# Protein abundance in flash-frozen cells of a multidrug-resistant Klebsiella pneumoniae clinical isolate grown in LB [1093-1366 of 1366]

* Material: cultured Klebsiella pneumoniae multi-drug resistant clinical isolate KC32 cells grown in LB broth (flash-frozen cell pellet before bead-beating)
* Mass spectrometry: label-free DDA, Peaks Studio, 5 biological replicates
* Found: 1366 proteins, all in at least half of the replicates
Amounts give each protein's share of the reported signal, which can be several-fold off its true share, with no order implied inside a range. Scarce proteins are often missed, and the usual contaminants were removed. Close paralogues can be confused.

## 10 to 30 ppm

| symbol | protein id | protein |
| --- | --- | --- |
| acs | A0A0H3GL37 | Acetyl-coenzyme A synthetase |
| anmK | A0A0H3GP65 | Anhydro-N-acetylmuramic acid kinase |
| argC | A0A0H3GH05 | N-acetyl-gamma-glutamyl-phosphate reductase |
| argD | A0A0H3GP38 | Acetylornithine/succinyldiaminopimelate aminotransferase |
| arnT | A0A0H3GZQ8 | Undecaprenyl phosphate-alpha-4-amino-4-deoxy-L-arabinose arabinosyl transferase |
| cysC | A0A0H3GSB0 | Adenylyl-sulfate kinase |
| cysG | A0A0H3H3Z9 | Siroheme synthase |
| dbpA | A0A0H3GSK5 | ATP-dependent RNA helicase DbpA |
| dedD | A0A0H3GWD7 | Cell division protein DedD |
| efp | A0A0H3GH69 | Elongation factor P |
| engB | A0A0H3GG62 | Probable GTP-binding protein EngB |
| fdhD | A0A0H3GG83 | Sulfur carrier protein FdhD |
| garL | A0A0H3GYT6 | 5-keto-4-deoxy-D-glucarate aldolase |
| gcvH | A0A0H3GV68 | Glycine cleavage system H protein |
| groES | A0A0H3GM71 | Co-chaperonin GroES |
| hemC | A0A0H3GKD9 | Porphobilinogen deaminase |
| hemG | A0A0H3GH88 | Protoporphyrinogen IX dehydrogenase [quinone] |
| hisG | A0A0H3H0I5 | ATP phosphoribosyltransferase |
| ispH | A0A0H3GN13 | 4-hydroxy-3-methylbut-2-enyl diphosphate reductase |
| KPHS_00120 | A0A0H3GG52 | Ribose operon repressor |
| KPHS_00920 | A0A0H3GGD2 | Methylenetetrahydrofolate reductase |
| KPHS_01470 | A0A0H3GGJ2 | Uroporphyrinogen-III synthase |
| KPHS_01630 | A0A0H3GKF3 | DNA helicase RecQ |
| KPHS_01670 | A0A0H3GGK6 | Lysophospholipase L2 |
| KPHS_04440 | A0A0H3GME3 | Cell envelope opacity-associated protein A |
| KPHS_04850 | A0A0H3GIA3 | Periplasmic protein |
| KPHS_05190 | A0A0H3GMJ0 | Lipopolysaccharide export system permease protein LptF |
| KPHS_05240 | A0A0H3GMJ5 | 5-deoxy-glucuronate isomerase |
| KPHS_06620 | A0A0H3GHW1 | Cytoplasmic protein |
| KPHS_06830 | A0A0H3GM80 | Nucleotidase |
| KPHS_06850 | A0A0H3GIU5 | Osmotically-inducible protein Y |
| KPHS_07190 | A0A0H3GMZ7 | Molybdopterin adenylyltransferase |
| KPHS_07690 | A0A0H3GN49 | Apo-citrate lyase phosphoribosyl-dephospho-CoA transferase |
| KPHS_07980 | A0A0H3GMJ8 | Acetolactate synthase |
| KPHS_08570 | A0A0H3GIC4 | Multicopper oxidase CueO |
| KPHS_08620 | A0A0H3GID1 | ATP-binding component of a transport system |
| KPHS_09100 | A0A0H3GJM8 | peptidase Do |
| KPHS_09330 | A0A0H3GMX3 | lysine decarboxylase |
| KPHS_09970 | A0A0H3GIT5 | 2-oxoisovalerate dehydrogenase subunit beta |
| KPHS_10980 | A0A0H3GNG0 | Sec translocon accessory complex subunit YajC |
| KPHS_11110 | A0A0H3GSN3 | NAD(P)H-dependent xylose reductase |
| KPHS_11180 | A0A0H3GNH9 | 2-dehydropantoate 2-reductase |
| KPHS_11830 | A0A0H3GNP0 | Inner membrane protein |
| KPHS_14460 | A0A0H3GTQ9 | Isochorismate synthase EntC |
| KPHS_14470 | A0A0H3GJV2 | Enterobactin synthase subunit E |
| KPHS_14670 | A0A0H3GJW0 | Inositol-1-monophosphatase |
| KPHS_15210 | A0A0H3GTZ1 | Glutamate/aspartate periplasmic binding protein |
| KPHS_16360 | A0A0H3GUC1 | Putative gluconeogenesis factor |
| KPHS_16830 | A0A0H3GQM2 | L,D-TPase catalytic domain-containing protein |
| KPHS_16970 | A0A0H3GKG5 | Glutathione-binding protein GsiB |
| KPHS_17780 | A0A0H3GQW1 | Dehydrogenase, NAD(P)-binding protein |
| KPHS_17880 | A0A0H3GQW9 | OLD protein-like TOPRIM domain-containing protein |
| KPHS_18010 | A0A0H3GUY9 | DNA translocase FtsK |
| KPHS_20540 | A0A0H3GRE1 | MarR family transcriptional regulator |
| KPHS_20780 | A0A0H3GRT3 | An aldehyde reductase |
| KPHS_20960 | A0A0H3GVV4 | Protease 4 |
| KPHS_20970 | A0A0H3GLR2 | Putative NAD(P)H nitroreductase |
| KPHS_21650 | A0A0H3GNC2 | Uncharacterized protein YciO |
| KPHS_21860 | A0A0H3GW60 | Uncharacterized protein YciH |
| KPHS_26030 | A0A0H3GTD0 | Glycosyl hydrolase-like 10 domain-containing protein |
| KPHS_27280 | A0A0H3GTQ4 | 3-oxoacyl-[acyl-carrier-protein] synthase 2 |
| KPHS_29810 | A0A0H3GYZ0 | Riboflavin synthase |
| KPHS_30720 | A0A0H3GPD6 | Metal-dependent amidase/aminoacylase/carboxypeptidase |
| KPHS_31390 | A0A0H3GU56 | Iron ABC transporter, periplasmic iron-binding protein |
| KPHS_32270 | A0A0H3GPP9 | Cation transport regulator |
| KPHS_32800 | A0A0H3GRM3 | Nucleoprotein/polynucleotide-associated enzyme |
| KPHS_33410 | A0A0H3GZZ4 | Aminodeoxychorismate synthase component 1 |
| KPHS_34400 | A0A0H3GS77 | Cytoplasmic alpha-amylase |
| KPHS_34500 | A0A0H3GS86 | HD/PDEase domain-containing protein |
| KPHS_34570 | A0A0H3GQE8 | L,D-TPase catalytic domain-containing protein |
| KPHS_35130 | A0A0H3GVQ4 | Tellurite resistance protein |
| KPHS_35930 | A0A0H3GVW9 | Probable lipid kinase YegS-like |
| KPHS_36350 | A0A0H3GSR8 | D-alanyl-D-alanine endopeptidase |
| KPHS_37310 | A0A0H3H101 | Protein ElaA |
| KPHS_37800 | A0A0H3GT62 | Flagella biosynthesis regulator |
| KPHS_38410 | A0A0H3H193 | Sulfate/thiosulfate transport system thiosulfate-binding component |
| KPHS_39150 | A0A0H3GTK6 | Ancillary SecYEG translocon subunit |
| KPHS_39510 | A0A0H3H1K4 | Alpha helix protein |
| KPHS_39690 | A0A0H3GW95 | Anti-sigma-E factor RseA |
| KPHS_39710 | A0A0H3H1L7 | L-aspartate oxidase |
| KPHS_41130 | A0A0H3GX73 | DNA-binding transcriptional repressor SrlR |
| KPHS_41910 | A0A0H3H216 | Alkaline phosphatase isozyme conversion aminopeptidase |
| KPHS_42570 | A0A0H3GSI1 | Cobalamin biosynthesis protein CbiG |
| KPHS_42930 | A0A0H3GXU7 | Protease 3 |
| KPHS_43260 | A0A0H3H2E4 | Sucrose-6-phosphate hydrolase |
| KPHS_43830 | A0A0H3GY33 | Lipoprotein |
| KPHS_43890 | A0A0H3GXB6 | Thiol:disulfide interchange protein |
| KPHS_43980 | A0A0H3GY47 | 6-phospho-beta-glucosidase A |
| KPHS_44030 | A0A0H3GY52 | Oxidoreductase |
| KPHS_44120 | A0A0H3GSY5 | D-3-phosphoglycerate dehydrogenase |
| KPHS_45590 | A0A0H3GXQ9 | 2,5-diketo-D-gluconate reductase A |
| KPHS_45880 | A0A0H3GYL2 | Signal transduction protein |
| KPHS_46980 | A0A0H3GYV3 | Intracellular proteinase |
| KPHS_48290 | A0A0H3GY94 | Protein YrdA |
| KPHS_48930 | A0A0H3GZC9 | OsmC/Ohr family protein |
| KPHS_49100 | A0A0H3GWR3 | Site-specific DNA-methyltransferase (adenine-specific) |
| KPHS_50120 | A0A0H3GUF0 | Oxidoreductase |
| KPHS_50330 | A0A0H3GZV1 | Peptidase |
| KPHS_50510 | A0A0H3H4B9 | ATPase involved in chromosome partitioning |
| KPHS_51320 | A0A0H3GUS2 | Glucuronic acid transferase |
| KPHS_51660 | A0A0H3H4K6 | ATP-dependent DNA helicase RecG |
| KPHS_52920 | A0A0H3GVA0 | Xylanase |
| leuA | A0A0H3GJ80 | 2-isopropylmalate synthase |
| mukE | A0A0H3GV15 | Chromosome partition protein MukE |
| nnrD | A0A0H3GI11 | Bifunctional NAD(P)H-hydrate repair enzyme |
| purK | A0A0H3GT03 | N5-carboxyaminoimidazole ribonucleotide synthase |
| purN | A0A0H3GWL7 | Phosphoribosylglycinamide formyltransferase |
| queC | A0A0H3GNL1 | 7-cyano-7-deazaguanine synthase |
| rcsF | A0A0H3GN11 | Outer membrane lipoprotein RcsF |
| rep | A0A0H3GKB6 | ATP-dependent DNA helicase Rep |
| rihC | A0A0H3GJ10 | Non-specific ribonucleoside hydrolase RihC |
| rodZ | A0A0H3GWN6 | Cytoskeleton protein RodZ |
| rplK | A0A0H3GGN5 | Large ribosomal subunit protein uL11 |
| sbcC | A0A0H3GSJ9 | Nuclease SbcCD subunit C |
| smpB | A0A0H3H1S8 | SsrA-binding protein |
| thrB | A0A0H3GMA8 | Homoserine kinase |
| ureC | A0A0H3GYM3 | Urease subunit alpha |
| uxuA | A0A0H3GSV3 | Mannonate dehydratase |
| wzzE | A0A0H3GGH7 | ECA polysaccharide chain length modulation protein |
| ytfE | A0A0H3GHD7 | Iron-sulfur cluster repair protein YtfE |

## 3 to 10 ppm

| gene name | protein id | description |
| --- | --- | --- |
| acpS | A0A0H3GW85 | Holo-[acyl-carrier-protein] synthase |
| aroE | A0A0H3H3T6 | Shikimate dehydrogenase (NADP(+)) |
| cmoM | A0A0H3GR10 | tRNA 5-carboxymethoxyuridine methyltransferase |
| dcd | A0A0H3GQQ4 | dCTP deaminase |
| galK | A0A0H3GQD1 | Galactokinase |
| glnD | A0A0H3GNI7 | Bifunctional uridylyltransferase/uridylyl-removing enzyme |
| ilvA | A0A0H3GKB0 | L-threonine dehydratase |
| kefC | A0A0H3GRJ7 | Glutathione-regulated potassium-efflux system protein KefC |
| KPHS_00150 | A0A0H3GGT3 | Molybdopterin-guanine dinucleotide biosynthesis protein B |
| KPHS_00540 | A0A0H3GLD3 | Repressor of galETK operon |
| KPHS_00760 | A0A0H3GPP1 | 4-hydroxy-4-methyl-2-oxoglutarate aldolase |
| KPHS_01450 | A0A0H3GH46 | HemY N-terminal domain-containing protein |
| KPHS_02180 | A0A0H3GKQ9 | Uncharacterized protein YjaG |
| KPHS_02320 | A0A0H3GGS4 | Transcriptional repressor IclR |
| KPHS_03070 | A0A0H3GGZ1 | LysR family transcriptional regulator |
| KPHS_04120 | A0A0H3GH87 | N-acetylmuramoyl-L-alanine amidase |
| KPHS_05230 | A0A0H3GLS8 | methylmalonate-semialdehyde dehydrogenase (CoA acylating) |
| KPHS_05260 | A0A0H3GQX6 | 5-dehydro-2-deoxygluconokinase |
| KPHS_06110 | A0A0H3GR54 | 2-hydroxyglutaryl-CoA dehydratase |
| KPHS_06960 | A0A0H3GRD6 | Phosphoserine phosphatase |
| KPHS_07040 | A0A0H3GMY3 | Right origin-binding protein |
| KPHS_07300 | A0A0H3GJ01 | Riboflavin biosynthesis protein |
| KPHS_08370 | A0A0H3GIA1 | Pyruvate dehydrogenase complex repressor |
| KPHS_09310 | A0A0H3GS50 | DNA polymerase III subunit alpha |
| KPHS_09520 | A0A0H3GIP9 | UbiE/COQ5 family methyltransferase |
| KPHS_11440 | A0A0H3GP22 | DNA-binding protein HU-beta |
| KPHS_11740 | A0A0H3GP41 | Beta-galactosidase |
| KPHS_15020 | A0A0H3GJY1 | UPF0250 protein KPHS_15020 |
| KPHS_15300 | A0A0H3GLF5 | ROK family transcriptional regulator |
| KPHS_16090 | A0A0H3GQ48 | Diguanylate phosphodiesterase |
| KPHS_16770 | A0A0H3GKE6 | Enzyme |
| KPHS_18060 | A0A0H3GUZ3 | Anaerobic dimethyl sulfoxide reductase subunit B |
| KPHS_19180 | A0A0H3GRA2 | Bifunctional protein PutA |
| KPHS_19870 | A0A0H3GLH7 | Ferric aerobactin receptor |
| KPHS_20430 | A0A0H3GRP7 | Metal-dependent phosphohydrolase, HD subdomai |
| KPHS_21630 | A0A0H3GS28 | Anthranilate synthase component 1 |
| KPHS_21680 | A0A0H3GS34 | Pseudouridine synthase |
| KPHS_21970 | A0A0H3GM14 | Peptide ABC transporter ATP-binding protein |
| KPHS_24420 | A0A0H3GMU8 | Aminobenzoyl-glutamate utilization protein |
| KPHS_24530 | A0A0H3GSZ2 | Fumarate hydratase class I |
| KPHS_26220 | A0A0H3GNB6 | 6-phospho-beta-glucosidase |
| KPHS_27110 | A0A0H3GXN8 | Serine-pyruvate aminotransferase/ aspartate aminotransferase |
| KPHS_28550 | A0A0H3GQE0 | N-hydroxyarylamine O-acetyltransferase |
| KPHS_28930 | A0A0H3GU60 | NAD-dependent aldehyde dehydrogenase |
| KPHS_28940 | A0A0H3GTH9 | Hydrolase |
| KPHS_29170 | A0A0H3GP23 | DUF3313 domain-containing protein |
| KPHS_29180 | A0A0H3GU88 | Methyltransferase for tellurite resistance |
| KPHS_29660 | A0A0H3GYX9 | Superoxide dismutase |
| KPHS_29690 | A0A0H3GTP5 | Transcriptional regulator |
| KPHS_31610 | A0A0H3GZF8 | Outer membrane lipoprotein |
| KPHS_31770 | A0A0H3GPK7 | Protein kinase-like protein |
| KPHS_32020 | A0A0H3GPM6 | YchJ-like middle NTF2-like domain-containing protein |
| KPHS_32060 | A0A0H3GZI7 | nitrate reductase (quinone) |
| KPHS_33660 | A0A0H3H020 | Mce/MlaD domain-containing protein |
| KPHS_33940 | A0A0H3GUU3 | High-affinity zinc transporter ATPase |
| KPHS_34080 | A0A0H3GVH9 | VOC family protein |
| KPHS_34120 | A0A0H3GQ74 | Universal stress protein |
| KPHS_36060 | A0A0H3H0P6 | Ribitol dehydrogenase rbtD |
| KPHS_37120 | A0A0H3GR29 | Glycerol-3-phosphate transporter |
| KPHS_37640 | A0A0H3GVS1 | Histidine/lysine/arginine/ornithine transporter subunit |
| KPHS_38480 | A0A0H3GWG2 | N-acetylmuramoyl-L-alanine amidase AmiA |
| KPHS_38730 | A0A0H3GWI5 | Glutamate synthase subunit small chain |
| KPHS_38900 | A0A0H3GTI1 | Arsenate reductase |
| KPHS_42050 | A0A0H3GUH1 | histidine kinase |
| KPHS_43330 | A0A0H3GXZ1 | Translocation protein TolB |
| KPHS_46240 | A0A0H3GXU8 | Glycerol metabolism operon regulatory protein |
| KPHS_46290 | A0A0H3GXV1 | phosphoenolpyruvate--glycerone phosphotransferase |
| KPHS_46550 | A0A0H3GVZ9 | DNA-binding transcriptional repressor ExuR |
| KPHS_47050 | A0A0H3GW39 | Luciferase-like monooxygenase |
| KPHS_47570 | A0A0H3GTT8 | Glyoxalase |
| KPHS_48900 | A0A0H3GWP4 | Enzyme with alpha/beta-hydrolase domain |
| KPHS_50130 | A0A0H3GZT1 | Phosphate transporter |
| KPHS_51020 | A0A0H3GUP6 | PTS system mannitol-specific EIICBA component |
| KPHS_51960 | A0A0H3H4N0 | Lipoprotein |
| KPHS_52510 | A0A0H3H4T0 | DNA-binding transcriptional regulator DsdC |
| KPHS_p100670 | A0A0H3H0S6 | Tape measure protein N-terminal domain-containing protein |
| lolD | A0A0H3GRK0 | Lipoprotein-releasing system ATP-binding protein LolD |
| lpoA | A0A0H3GTM6 | Penicillin-binding protein activator LpoA |
| mepA | A0A0H3GR96 | Penicillin-insensitive murein endopeptidase |
| metAS | A0A0H3GKU1 | Homoserine O-succinyltransferase |
| moaC | A0A0H3GQ77 | Cyclic pyranopterin monophosphate synthase |
| murD | A0A0H3GML0 | UDP-N-acetylmuramoylalanine--D-glutamate ligase |
| nqrF | A0A0H3GJV5 | Na(+)-translocating NADH-quinone reductase subunit F |
| ntrC | A0A0H3GGU1 | DNA-binding transcriptional regulator NtrC |
| panB | A0A0H3GMQ9 | 3-methyl-2-oxobutanoate hydroxymethyltransferase |
| pdxY | A0A0H3GUH0 | Pyridoxal kinase PdxY |
| pncB | A0A0H3GV33 | Nicotinate phosphoribosyltransferase |
| pqqB | A0A0H3GT57 | Coenzyme PQQ synthesis protein B |
| pth | A0A0H3GZM7 | Peptidyl-tRNA hydrolase |
| queA | A0A0H3GSL9 | S-adenosylmethionine:tRNA ribosyltransferase-isomerase |
| recA | A0A0H3GS46 | Protein RecA |
| recD | A0A0H3H2A9 | RecBCD enzyme subunit RecD |
| rplW | A0A0H3H3W7 | Large ribosomal subunit protein uL23 |
| rpsL | A0A0H3GU37 | Small ribosomal subunit protein uS12 |
| secF | A0A0H3GKD2 | Protein-export membrane protein SecF |
| selA | A0A0H3H014 | L-seryl-tRNA(Sec) selenium transferase |
| surE | A0A0H3H208 | 5'/3'-nucleotidase SurE |
| tatE | A0A0H3GQ13 | Probable Sec-independent protein translocase protein TatE |
| thiL | A0A0H3GP01 | Thiamine-monophosphate kinase |
| trmD | A0A0H3GU39 | tRNA (guanine-N(1)-)-methyltransferase |
| tsaD | A0A0H3GYM6 | tRNA N6-adenosine threonylcarbamoyltransferase |
| tus | A0A0H3GMP2 | DNA replication terminus site-binding protein |
| ubiV | A0A0H3GY03 | Ubiquinone biosynthesis protein UbiV |
| ubiX | A0A0H3GT51 | Flavin prenyltransferase UbiX |
| xylB | A0A0H3GUN4 | Xylulose kinase |

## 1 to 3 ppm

| gene | accession | protein name |
| --- | --- | --- |
| coaE | A0A0H3GNA4 | Dephospho-CoA kinase |
| KPHS_02240 | A0A0H3GLS4 | DNA-binding response regulator in two-component regulatory system with ZraS |
| KPHS_05370 | A0A0H3GHK8 | alcohol dehydrogenase (NADP(+)) |
| KPHS_05960 | A0A0H3GR40 | Tryptophan--tRNA ligase |
| KPHS_06400 | A0A0H3GIN5 | Dehydrogenase |
| KPHS_09390 | A0A0H3GNN5 | Lipoprotein involved with copper homeostasis and adhesion |
| KPHS_11990 | A0A0H3GP51 | Nucleoid-associated protein KPHS_11990 |
| KPHS_12970 | A0A0H3GJI7 | Citrate synthase |
| KPHS_13610 | A0A0H3GTF2 | Lipoprotein |
| KPHS_18000 | A0A0H3GM90 | Leucine-responsive regulatory protein |
| KPHS_18400 | A0A0H3GMD0 | Asparaginyl-tRNA synthetase |
| KPHS_19550 | A0A0H3GMS2 | [Ribosomal protein uS5]-alanine N-acetyltransferase |
| KPHS_20920 | A0A0H3GLQ8 | HTH deoR-type domain-containing protein |
| KPHS_22130 | A0A0H3GS70 | Enzyme |
| KPHS_24240 | A0A0H3GS91 | DUF1850 domain-containing protein |
| KPHS_29210 | A0A0H3GYR1 | Ribosomal-protein-L7/L12-serine acetyltransferase |
| KPHS_29710 | A0A0H3GYY2 | Lactoylglutathione lyase |
| KPHS_35350 | A0A0H3GSG5 | Enzyme |
| KPHS_37130 | A0A0H3GW84 | Glycerol-3-phosphate dehydrogenase |
| KPHS_39900 | A0A0H3GTV9 | Bifunctional chorismate mutase/prephenate dehydratase |
| KPHS_44600 | A0A0H3GVE2 | DUF2884 domain-containing protein |
| KPHS_45550 | A0A0H3GVN6 | cysteine-S-conjugate beta-lyase |
| KPHS_47430 | A0A0H3GYZ8 | Intermembrane phospholipid transport system permease protein MlaE |
| KPHS_51940 | A0A0H3GYV4 | GDP-mannose pyrophosphatase |
| KPHS_52440 | A0A0H3GYZ5 | Acetolactate synthase isozyme 1 small subunit |
| KPHS_52970 | A0A0H3GVA8 | Phosphate transporter subunit |
| KPHS_p200040 | A0A0H3H5H5 | Plasmid F resolvase-like protein |
| menD | A0A0H3GVP4 | 2-succinyl-5-enolpyruvyl-6-hydroxy-3-cyclohexene-1-carboxylate synthase |
| mraY | A0A0H3GI63 | Phospho-N-acetylmuramoyl-pentapeptide-transferase |
| purR | A0A0H3GUI1 | HTH-type transcriptional repressor PurR |
| recB | A0A0H3GSM0 | RecBCD enzyme subunit RecB |
| srkA | A0A0H3GK09 | Stress response kinase A |

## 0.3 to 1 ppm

| gene name | accession | description |
| --- | --- | --- |
| araA | A0A0H3GN54 | L-arabinose isomerase |
| djlA | A0A0H3GN44 | Co-chaperone protein DjlA |
| glgX | A0A0H3GYH9 | Glycogen debranching enzyme |
| KPHS_25210 | A0A0H3GX62 | DEOR transcriptional regulator |
| KPHS_28770 | A0A0H3GNZ3 | L-asparagine permease |
| KPHS_34490 | A0A0H3GV12 | Cytosine-specific methyltransferase |
| KPHS_35690 | A0A0H3GV97 | Polysaccharide export protein |
| KPHS_50140 | A0A0H3GYL3 | Universal stress protein B |
| KPHS_50480 | A0A0H3GZW7 | Cellulose synthase |
| purF | A0A0H3H133 | Amidophosphoribosyltransferase |

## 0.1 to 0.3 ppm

| gene | accession | protein name |
| --- | --- | --- |
| KPHS_00970 | A0A0H3GGD7 | ZinT domain-containing protein |
| KPHS_10690 | A0A0H3GNX6 | DUF2076 domain-containing protein |
| KPHS_38720 | A0A0H3GRI0 | GDP-mannose pyrophosphatase |
| KPHS_44610 | A0A0H3H2V9 | DUF469 domain-containing protein |

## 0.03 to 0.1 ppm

| gene | accession | protein |
| --- | --- | --- |
| KPHS_24380 | A0A0H3GSX7 | Methylated-DNA--protein-cysteine methyltransferase |
| KPHS_42160 | A0A0H3H241 | Serine transporter |
| tatA | A0A0H3GGL3 | Sec-independent protein translocase protein TatA |